**DFFA – DNA fragmentation factor subunit alpha in Equus caballus**

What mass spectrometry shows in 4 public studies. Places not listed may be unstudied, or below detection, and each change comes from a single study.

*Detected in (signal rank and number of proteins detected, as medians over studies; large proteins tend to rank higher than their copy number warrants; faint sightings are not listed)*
- left ventricle: #2000 of 3600 (2 studies, 1600 to 2400)
- left atrium: #1900 of 3100 (3 studies, 1600 to 2900)
- right ventricle: #2600 of 4600 (1 study)
- right atrium: #2400 of 3900 (2 studies, 2000 to 2900)
- superficial digital flexor tendon: #2800 of 4600 (1 study)